Escherichia coli fsr – Fosmidomycin resistance protein [P52067]

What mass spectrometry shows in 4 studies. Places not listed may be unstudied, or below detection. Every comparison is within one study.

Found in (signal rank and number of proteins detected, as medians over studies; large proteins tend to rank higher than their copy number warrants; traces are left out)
  cultured cells: rank 1300 of 2400 (2 studies, 960 to 1700)

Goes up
  Escherichia coli ATCC 25922 grown to early stationary phase in Mueller-Hinton broth | nitroxoline-resistant mutant M1 vs wild type | 4.5× (n=4)

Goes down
  Escherichia coli K-12 MG1655 cells in late stationary phase LB culture | tsp deletion vs wild type | 2.4× (n=3)